## Cpn2, Carboxypeptidase N subunit 2, Mus musculus

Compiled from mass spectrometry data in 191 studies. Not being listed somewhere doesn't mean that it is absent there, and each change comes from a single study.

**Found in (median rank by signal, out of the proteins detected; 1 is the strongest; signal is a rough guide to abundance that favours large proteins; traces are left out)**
ascites	#81 of 1500 (2 studies, 68 to 94)
efferent mesenteric lymph	#43 of 350 (1 study)
blood serum	#50 of 350 (7 studies, 42 to 160)
afferent mesenteric lymph	#49 of 330 (1 study)
blood plasma	#62 of 440 (19 studies, middle half 50 to 68)
synovial fluid	#160 of 2000 (1 study)
blood plasma (Mus musculus with Candida albicans)	#78 of 450 (1 study)
peritoneal fluid	#110 of 160 (1 study)
cerebrospinal fluid	#320 of 1100 (7 studies, 240 to 550)
brain interstitial fluid	#270 of 510 (1 study)
subcutaneous white adipose tissue	#1200 of 6100 (3 studies, 920 to 1500)
bronchoalveolar lavage fluid	#690 of 1900 (2 studies, 240 to 1100)
subcutaneous adipose tissue	#1300 of 6200 (2 studies, 650 to 1900)
epididymal white adipose tissue	#1200 of 5500 (4 studies, 870 to 3300)
right atrium	#1300 of 5500 (1 study)
lung tumor	#1200 of 4400 (1 study)
feces (microbial community with Mus musculus)	#490 of 750 (1 study)
tendon	#1100 of 3600 (1 study)
neuroblastoma tumor	#1700 of 8200 (2 studies, 250 to 3100)
visceral adipose tissue	#1500 of 6300 (2 studies, 1000 to 2000)
left atrium	#1400 of 5500 (1 study)
adipose tissue	#1600 of 6500 (1 study)
aorta	#1300 of 4200 (2 studies, 960 to 1700)
mammary xenograft tumor (Homo sapiens with Mus musculus)	#1900 of 8100 (1 study)
gonadal adipose tissue	#1800 of 6400 (1 study)
bone marrow	#2000 of 7600 (2 studies, 1500 to 2500)
muscle	#1400 of 3500 (1 study)
saliva	#1200 of 2700 (1 study)
brown adipose tissue	#1900 of 5300 (6 studies, 1200 to 3200)
heart infarct border zone	#1500 of 2900 (1 study)
thoracic aorta	#2500 of 7900 (1 study)
heart	#1800 of 3900 (21 studies, middle half 1200 to 2300)
colon	#2100 of 5300 (2 studies, 1300 to 2900)
sciatic nerve	#2400 of 6700 (4 studies, 2000 to 2800)
urine	#1300 of 2000 (1 study)
cecal submucosal edema	#1400 of 2100 (1 study)
stomach	#2800 of 7700 (1 study)
heart left ventricle	#2300 of 5000 (3 studies, 2100 to 2700)
right ventricle	#2300 of 5100 (1 study)
lung	#2500 of 5800 (13 studies, middle half 2200 to 2600)
liver	#2500 of 5400 (53 studies, middle half 1900 to 2800)
rectus femoris muscle	#1700 of 2700 (1 study)
left ventricle	#2400 of 4900 (4 studies, 1300 to 3300)
kidney	#2700 of 5800 (9 studies, middle half 2700 to 3300)
quadriceps muscle	#2400 of 4000 (1 study)
skeletal muscle	#2400 of 3800 (8 studies, middle half 2100 to 2800)
soleus muscle	#2500 of 4200 (5 studies, 1100 to 3500)
testis	#3500 of 7200 (3 studies, 1800 to 5000)
kidney glomerulus	#4200 of 8800 (1 study)
spleen	#3700 of 6600 (7 studies, 2000 to 5500)
cerebral cortex	#4000 of 6800 (1 study)
ovary	#4000 of 6900 (2 studies, 3000 to 5000)
paw skin	#4100 of 6900 (2 studies, 3700 to 4500)
brain	#4200 of 6900 (3 studies, 2700 to 5000)
jejunum	#4500 of 7600 (2 studies, 3100 to 5900)
pancreas	#4500 of 7400 (2 studies, 4400 to 4600)
intestine	#4900 of 7800 (2 studies, 4600 to 5300)
dorsal root ganglion	#5900 of 8800 (2 studies, 5400 to 6400)

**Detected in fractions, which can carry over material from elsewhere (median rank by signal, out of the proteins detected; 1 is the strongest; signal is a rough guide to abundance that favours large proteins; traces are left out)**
blood serum, glycoprotein enrichment	#28 of 600 (1 study)
blood serum, depleted of abundant proteins	#49 of 740 (5 studies, 38 to 130)
blood serum, HDL	#66 of 610 (1 study)
blood serum, LDL	#54 of 400 (1 study)
blood plasma, depleted of abundant proteins	#38 of 180 (1 study)
blood plasma, extracellular vesicles	#100 of 1200 (2 studies, 47 to 160)
blood serum, VLDL	#280 of 960 (1 study)

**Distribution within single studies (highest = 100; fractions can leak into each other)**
right atrium 100, left atrium 82, right ventricle 34, left ventricle 29
liver 100, kidney 61, brain 25
liver 100, kidney 78, brain 38
subcutaneous white adipose tissue 100, gonadal adipose tissue 66, heart 54, lung 52, down to large intestine 13
sciatic nerve 100, paw skin 42, dorsal root ganglion 32

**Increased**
high-fat diet vs regular chow diet, 3 months [aorta of Ldlr-deficient mice]: 2.8x (n=4)
high-fat diet vs regular chow diet, 6 months [aorta of Ldlr-deficient mice]: 2.8x (n=4)
Apoa5 knockout vs wild type [VLDL isolated by ultracentrifugation from pooled blood plasma of fasted C57BL/6 mice]: quantified only in Apoa5 KO (n=4)
adenine-induced chronic kidney disease vs control diet, both vehicle-treated [tibial bone marrow of adult male C57BL/6JCrl mice]: 1.6x (n=5)
LPS (48 h) vs unchallenged, wild type mice [bronchoalveolar lavage fluid of mice]: 2.3x
LPS (48 h) vs unchallenged, mannose receptor knockout mice [bronchoalveolar lavage fluid of mice]: 1.5x
wild-type C. rodentium-attached cells (6 dpi) vs uninfected [EpCAM+ colonic epithelial cells sorted from distal colon of C57BL/6 mice]: 1.5x (n=3)
CRM12 C. rodentium-attached cells (6 dpi) vs uninfected [EpCAM+ colonic epithelial cells sorted from distal colon of C57BL/6 mice]: 1.6x (n=3)
treated vs untreated [distal colon of mice]: 2.5x (n=8)
high-fat diet-induced obesity vs chow-fed control [inguinal white adipose tissue of adult male C57BL/6J mice]: 1.5x (n=5)
30% caloric restriction vs ad libitum feeding, both with vehicle [kidney of adult male C57Bl6 mice]: 1.6x (n=5)
DEN-induced tumor vs saline-treated liver [mitochondria isolated from liver of adult C3H/HeJ mice]: 3x (n=8)
DEN-induced tumor vs nontumor tissue of DEN-treated mice [mitochondria isolated from liver of adult C3H/HeJ mice]: 1.7x (n=9)
4 weeks vs 1 week of age [liver of C57BL/6J mice]: 1.6x (n=10)
advanced NASH (fibrotic) vs normal [liver of mice]: 1.9x (n=8)
bleomycin (21 days) vs PBS, in wild type [lung of adult C57BL/6J mice]: 1.4x (n=3)
cerulein-induced acute pancreatitis vs sham [pancreas of mice]: 3.1x (n=6)
treated vs untreated [proximal colon of mice]: 2.8x (n=8)
human aromatase overexpression (AROM+) vs wild type [testis of 11-month-old male mice]: 5.2x (n=3)

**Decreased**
Candida albicans infection vs naive, in wild-type mice [blood plasma of C57BL/6J wild-type mice]: 2x (n=6)
yeast infection (72 h) vs naive, in wild-type mice [blood plasma of 8-week-old C57BL/6J wild-type mice]: 2x (n=6)
5 days after Trypanosoma brucei brucei infection vs before infection, in control Black mice [blood plasma of C57BL/6 (Black) mice]: 3.3x (n=4)
5 days after Trypanosoma brucei brucei infection vs before infection, in haptoglobin-knockout mice [blood plasma of haptoglobin-knockout mice]: 2.6x (n=4)
12 days after Trypanosoma brucei brucei infection vs before infection, in control Black mice [blood plasma of C57BL/6 (Black) mice]: 2.7x (n=3)
12 days after Trypanosoma brucei brucei infection vs before infection, in haptoglobin-knockout mice [blood plasma of haptoglobin-knockout mice]: 2x (n=3)
malaria-associated ARDS at 7 days post-infection vs uninfected control [serum of adult male DBA/2 mice]: 3.1x (n=4)
malaria-associated ARDS at 9 days post-infection vs uninfected control [serum of adult male DBA/2 mice]: 2.7x (n=4)
malaria-associated ARDS at 7 days post-infection vs uninfected control [DTT/ACN-treated serum of adult male DBA/2 mice]: 2.5x (n=4)
malaria-associated ARDS at 9 days post-infection vs uninfected control [DTT/ACN-treated serum of adult male DBA/2 mice]: 5.6x (n=4); this study has 2 more such comparisons
4 weeks high-fat diet then 4 weeks chow vs 8 weeks regular chow [epididymal visceral white adipose tissue of mice]: 2.4x (n=5)
cardiac-specific Cox10 knockout vs wild type [heart of young mice]: 1.5x (n=5)
Lrrc58 siRNA A vs scramble siRNA [primary hepatocytes isolated from mouse liver, cultured]: 1.6x (n=5)
Lrrc58 siRNA B vs scramble siRNA [primary hepatocytes isolated from mouse liver, cultured]: 1.6x (n=5)
liver-specific Lonp1 knockout vs wild type [liver of mice]: 2.4x (n=3)
partial hepatectomy vs control [liver of mice]: 1.7x (n=7)
Adh5 knockout vs wild type, both bleomycin-treated [lung of adult C57BL/6J mice]: 1.3x (n=3)
24 h 2D culture of primary hepatocytes vs whole liver [primary hepatocytes isolated from liver of adult male C57BL/6NTac mice and 2D-cultured vs liver of adult male C57BL/6NTac mice]: quantified only in Liver (n=8)

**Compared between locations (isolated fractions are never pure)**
kidney vs brain [Mus musculus]: 2x higher (n=2)
left atrium vs left ventricle [heart tissue of mice]: 2.7x higher (n=3)
liver vs brain [Mus musculus]: 4x higher (n=2)
liver vs brain [Mus musculus]: 2.6x higher (n=2)
lung vs liver, ZT7 [Mus musculus nuclear extract]: 2.6x higher (n=3)
right atrium vs right ventricle [heart tissue of mice]: 2.9x higher (n=3)
tendon vs central muscle [soleus muscle of mice, dissected into parts]: 2.9x higher (n=4)
tendon vs muscle-tendon junction [soleus muscle of mice, dissected into parts]: 3.9x higher (n=4)